# Phosphoribosyl-ATP pyrophosphatase (hisE), Zymomonas mobilis [Q5NMD7]

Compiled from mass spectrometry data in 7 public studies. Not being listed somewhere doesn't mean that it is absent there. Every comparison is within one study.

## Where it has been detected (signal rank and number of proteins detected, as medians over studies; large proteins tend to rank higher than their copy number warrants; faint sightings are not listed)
- cultured cells | #700 of 1500 (7 studies, 340 to 980)

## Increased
- 100% hydrolysate vs minimal medium, in Zymomonas mobilis ZM4 cultures grown anaerobically: 1.9× (n=3)

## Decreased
- cellobiose-adapted growth vs glucose growth, in cell pellets of Zymomonas mobilis ZM4 expressing Caulobacter crescentus glycosyl hydrolase GH3: 2.3× (n=3)
- sucrose-adapted growth vs glucose growth, in cell pellets of Zymomonas mobilis ZM4 expressing Caulobacter crescentus glycosyl hydrolase GH3: 1.5× (n=3)
- 0.3 M ethanol vs untreated minimal medium, in Zymomonas mobilis ZM4 cultures grown anaerobically: 1.6× (n=3)
- 0.6 M ethanol vs untreated minimal medium, in Zymomonas mobilis ZM4 cultures grown anaerobically: 1.6× (n=3)
- 0.8 M ethanol vs untreated minimal medium, in Zymomonas mobilis ZM4 cultures grown anaerobically: 1.5× (n=3)